## Human bone marrow stromal cell proteins captured by biotinylated heparin versus biotin-only beads

Heparin, a highly sulfated glycosaminoglycan widely used as a reference for protein–sugar binding, was biotinylated and immobilised on NeutrAvidin beads. Lysates of human bone marrow stromal cells were incubated with these beads or with beads carrying biotin alone, and the bound proteins were compared.

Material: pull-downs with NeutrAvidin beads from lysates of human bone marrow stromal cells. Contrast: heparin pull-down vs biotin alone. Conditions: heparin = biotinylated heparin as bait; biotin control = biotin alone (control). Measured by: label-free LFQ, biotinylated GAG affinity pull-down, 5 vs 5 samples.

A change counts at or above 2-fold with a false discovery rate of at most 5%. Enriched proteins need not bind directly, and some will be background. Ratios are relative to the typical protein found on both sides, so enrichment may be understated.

Of 1375 proteins compared, 26 were enriched.

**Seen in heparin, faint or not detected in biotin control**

| gene | name | replicates detected |
| --- | --- | --- |
| ZNF318 | Zinc finger protein 318 | 5/5 |
| NOTCH3 | Neurogenic locus notch homolog protein 3 | 4/5 |
| SEPTIN8 | Septin-8 | 4/5 |
| PAM16 | Mitochondrial import inner membrane translocase subunit TIM16 | 4/5 |
| PPP5C | Serine/threonine-protein phosphatase 5 | 4/5 |
| EXOC4 | Exocyst complex component 4 | 5/5 |
| FECH | Ferrochelatase, mitochondrial | 5/5 |
| SH2D4A | SH2 domain-containing protein 4A | 4/5 |
| CISD2 | CDGSH iron-sulfur domain-containing protein 2 | 4/5 |
| ABRAXAS2 | BRISC complex subunit Abraxas 2 | 4/5 |
| CCDC6 | Coiled-coil domain-containing protein 6 | 4/5 |
| STK38 | Serine/threonine-protein kinase 38 | 4/5 |
| TMCO1 | Calcium load-activated calcium channel | 5/5 |
| DYNLRB1 | Dynein light chain roadblock-type 1 | 5/5 |
| ERC1 | ELKS/Rab6-interacting/CAST family member 1 | 5/5 |
| NMT2 | Glycylpeptide N-tetradecanoyltransferase 2 | 4/5 |
| UBA3 | NEDD8-activating enzyme E1 catalytic subunit | 4/5 |
| HOOK3 | Protein Hook homolog 3 | 4/5 |
| UQCR10 | Cytochrome b-c1 complex subunit 9 | 4/5 |
| RBBP7/RBBP4 | Histone-binding protein RBBP7 | 5/5 |
| COMMD4 | COMM domain-containing protein 4 | 4/5 |
| CPOX | Oxygen-dependent coproporphyrinogen-III oxidase, mitochondrial | 4/5 |
| DOCK5 | Dedicator of cytokinesis protein 5 | 4/5 |
| IDE | Insulin-degrading enzyme | 4/5 |
| FHOD1 | FH1/FH2 domain-containing protein 1 | 4/5 |
| FIS1 | Mitochondrial fission 1 protein | 4/5 |

The enriched proteins are mainly ones detected with heparin but not detected with biotin alone, so their fold change cannot be estimated. They span unrelated compartments, including mitochondrial ferrochelatase and PAM16, the phosphatase PPP5C, and the histone-binding protein RBBP7. Binding in a lysate may be indirect.